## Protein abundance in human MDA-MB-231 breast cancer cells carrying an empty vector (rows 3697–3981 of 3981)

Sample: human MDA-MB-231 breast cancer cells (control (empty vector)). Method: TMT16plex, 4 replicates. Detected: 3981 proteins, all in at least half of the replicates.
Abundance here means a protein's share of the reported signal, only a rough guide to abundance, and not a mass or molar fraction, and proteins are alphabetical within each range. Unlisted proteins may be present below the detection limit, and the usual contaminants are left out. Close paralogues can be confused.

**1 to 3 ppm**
ABHD12 [Q8N2K0]; ABL2 [P42684]; ABLIM1 [O14639]; ADA [P00813]; ADAM17 [P78536]; AFTPH [Q6ULP2]; AGK [Q53H12]; AGO1 [Q9UL18]; AGTPBP1 [Q9UPW5]; AIFM2 [Q9BRQ8]; AKAP13 [Q12802]; AKAP9 [Q99996]; ALDH1A1 [P00352]; ALDH1L1 [O75891]; ARFGEF1 [Q9Y6D6]; ARRB1 [P49407]; ASAH1 [Q13510]; ASCC2 [Q9H1I8]; ATG16L1 [Q676U5]; ATG2B [Q96BY7]; ATG9A [Q7Z3C6]; ATP6V0A1 [Q93050]; ATXN3 [P54252]; BAZ1A [Q9NRL2]; BHMT [Q93088].
BRIP1 [Q9BX63]; BUB1 [O43683]; C3 [P01024]; C8orf82 [Q6P1X6]; CBLL1 [Q75N03]; CBX2 [Q14781]; CCDC9B [Q6ZUT6]; CDK5RAP1 [Q96SZ6]; CDKAL1 [Q5VV42]; CEBPB [P17676]; CENPE [Q02224]; CEP131 [Q9UPN4]; CEP135 [Q66GS9]; CEP250 [Q9BV73]; CEP43 [O95684]; CFAP298 [P57076]; CFAP36 [Q96G28]; CHRAC1 [Q9NRG0]; CLEC3B [P05452]; CLSPN [Q9HAW4]; COA4 [Q9NYJ1]; COL27A1 [Q8IZC6]; CORO7 [P57737]; CPD [O75976]; CSGALNACT2 [Q8N6G5].
CTU2 [Q2VPK5]; CWC25 [Q9NXE8]; CYLD [Q9NQC7]; CYP20A1 [Q6UW02]; DHX35 [Q9H5Z1]; DHX57 [Q6P158]; DIS3L [Q8TF46]; DNAJC1 [Q96KC8]; DNAJC17 [Q9NVM6]; DOCK1 [Q14185]; DOCK10 [Q96BY6]; DOCK4 [Q8N1I0]; DPYD [Q12882]; DUS2 [Q9NX74]; ECSIT [Q9BQ95]; EPN1 [Q9Y6I3]; ERGIC3 [Q9Y282]; ESS2 [Q96DF8]; FBXW11 [Q9UKB1]; FIGNL1 [Q6PIW4]; FPGT [O14772]; FUT8 [Q9BYC5]; GAN [Q9H2C0]; GATAD2A [Q86YP4]; GEMIN2 [O14893].
GEMIN7 [Q9H840]; GGA3 [Q9NZ52]; GMEB2 [Q9UKD1]; GOLGA1 [Q92805]; GPATCH1 [Q9BRR8]; GTF3C1 [Q12789]; GTF3C2 [Q8WUA4]; GTF3C3 [Q9Y5Q9]; GUK1 [Q16774]; HACL1 [Q9UJ83]; HASPIN [Q8TF76]; HEATR3 [Q7Z4Q2]; HEATR5B [Q9P2D3]; HOMER3 [Q9NSC5]; HTT [P42858]; IDH3G [P51553]; IFT25 [Q9Y547]; INTS1 [Q8N201]; INTS13 [Q9NVM9]; IREB2 [P48200]; ITPRID2 [P28290]; ITSN2 [Q9NZM3]; JUND [P17535]; JUP [P14923]; KDM2A [Q9Y2K7].
KIAA1143 [Q96AT1]; KIF1C [O43896]; KNOP1 [Q1ED39]; LAMB2 [P55268]; LOXL2 [Q9Y4K0]; MAD2L1BP [Q15013]; MADD [Q8WXG6]; MAEA [Q7L5Y9]; MAP3K4 [Q9Y6R4]; MARS2 [Q96GW9]; MAVS [Q7Z434]; MCCC1 [Q96RQ3]; ME3 [Q16798]; MED10 [Q9BTT4]; METTL14 [Q9HCE5]; MINDY3 [Q9H8M7]; MIS18A [Q9NYP9]; MRPL2 [Q5T653]; MRPL54 [Q6P161]; MRPS18A [Q9NVS2]; MTMR1 [Q13613]; MYCBP2 [O75592]; NBN [O60934]; NDE1 [Q9NXR1]; NECAP1 [Q8NC96].
NENF [Q9UMX5]; NIPSNAP1 [Q9BPW8]; NISCH [Q9Y2I1]; NRBF2 [Q96F24]; NSMCE3 [Q96MG7]; NT5DC3 [Q86UY8]; NVL [O15381]; OGFOD2 [Q6N063]; PANK4 [Q9NVE7]; PARG [Q86W56]; PARP14 [Q460N5]; PARP2 [Q9UGN5]; PAXIP1 [Q6ZW49]; PDSS1 [Q5T2R2]; PDXP [Q96GD0]; PEG10 [Q86TG7]; PIAS1 [O75925]; PIK3R1 [P27986]; PKMYT1 [Q99640]; PLEK2 [Q9NYT0]; PLEKHA3 [Q9HB20]; PLEKHG3 [A1L390]; PMS1 [P54277]; POLA2 [Q14181]; POLR2F [P61218].
POLR3F [Q9H1D9]; PRCP [P42785]; PRKAB1 [Q9Y478]; PYURF [Q96I23]; RAB22A [Q9UL26]; RAB3IP [Q96QF0]; RAB4A [P20338]; RABEP2 [Q9H5N1]; RALBP1 [Q15311]; RBFA [Q8N0V3]; RBM33 [Q96EV2]; RBSN [Q9H1K0]; RCC1L [Q96I51]; RDH13 [Q8NBN7]; RFC1 [P35251]; RIOK1 [Q9BRS2]; RIOK3 [O14730]; RRN3 [Q9NYV6]; RWDD4 [Q6NW29]; SETD2 [Q9BYW2]; SH3RF1 [Q7Z6J0]; SHARPIN [Q9H0F6]; SIN3B [O75182]; SIPA1 [Q96FS4]; SKA1 [Q96BD8].
SKIC3 [Q6PGP7]; SLC27A4 [Q6P1M0]; SLC4A2 [P04920]; SMAD2 [Q15796]; SMCHD1 [A6NHR9]; SMG9 [Q9H0W8]; SMYD2 [Q9NRG4]; SPAG1 [Q07617]; STRN3 [Q13033]; STX3 [Q13277]; SYNE2 [Q8WXH0]; SYNRG [Q9UMZ2]; TACO1 [Q9BSH4]; TASOR [Q9UK61]; TCEAL4 [Q96EI5]; TENT4B [Q8NDF8]; TGOLN2 [O43493]; TIGAR [Q9NQ88]; TNFAIP2 [Q03169]; TNFRSF10D [Q9UBN6]; TNIP2 [Q8NFZ5]; TP53BP2 [Q13625]; TRAPPC2L [Q9UL33]; TRIM47 [Q96LD4]; TRIP4 [Q15650].
TSC2 [P49815]; TSR3 [Q9UJK0]; TTF2 [Q9UNY4]; TTI2 [Q6NXR4]; TTL [Q8NG68]; UBL5 [Q9BZL1]; UBR3 [Q6ZT12]; UEVLD [Q8IX04]; UGCG [Q16739]; VPS37C [A5D8V6]; VPS8 [Q8N3P4]; WWTR1 [Q9GZV5]; YTHDC2 [Q9H6S0]; YTHDF1 [Q9BYJ9]; ZFAND2B [Q8WV99]; ZMYM1 [Q5SVZ6]; ZMYM3 [Q14202]; ZNF428 [Q96B54]; ZNF638 [Q14966]; ZZEF1 [O43149].

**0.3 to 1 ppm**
ALDOB [P05062]; ANKRD50 [Q9ULJ7]; ASF1A [Q9Y294]; ATE1 [O95260]; CASC3 [O15234]; CENPB [P07199]; CEP41 [Q9BYV8]; CEP44 [Q9C0F1]; CHD3 [Q12873]; CHMP4A [Q9BY43]; COG8 [Q96MW5]; CRIP2 [P52943]; CSNK1E [P49674]; DEF6 [Q9H4E7]; DENND4C [Q5VZ89]; DTL [Q9NZJ0]; DTNA [Q9Y4J8]; EIF5A2 [Q9GZV4]; ELL [P55199]; EPHB2 [P29323]; FNDC3A [Q9Y2H6]; GMPR [P36959]; HDAC6 [Q9UBN7]; HNMT [P50135]; HSF1 [Q00613]; HTATIP2 [Q9BUP3].
ISCA2 [Q86U28]; ITGA5 [P08648]; JUN [P05412]; KLHL11 [Q9NVR0]; LARP1B [Q659C4]; MAGEB2 [O15479]; MED12 [Q93074]; MED16 [Q9Y2X0]; MTRR [Q9UBK8]; NAA30 [Q147X3]; NGLY1 [Q96IV0]; NGRN [Q9NPE2]; NSMCE4A [Q9NXX6]; PARS2 [Q7L3T8]; PFKFB3 [Q16875]; PKIA [P61925]; PPP1R12C [Q9BZL4]; PRKAB2 [O43741]; RAP1GAP2 [Q684P5]; RGN [Q15493]; RHOB [P62745]; RLIG1 [Q8N999]; RNF31 [Q96EP0]; RPUSD4 [Q96CM3]; SIPA1L1 [O43166]; SP1 [P08047].
SPEN [Q96T58]; SVIL [O95425]; TAB2 [Q9NYJ8]; TOR4A [Q9NXH8]; TRAPPC5 [Q8IUR0]; TRIM24 [O15164]; TRIM3 [O75382]; USP16 [Q9Y5T5]; VHL [P40337]; XYLB [O75191]; ZNF598 [Q86UK7].

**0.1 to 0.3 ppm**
ACSS2 [Q9NR19]; TLN2 [Q9Y4G6].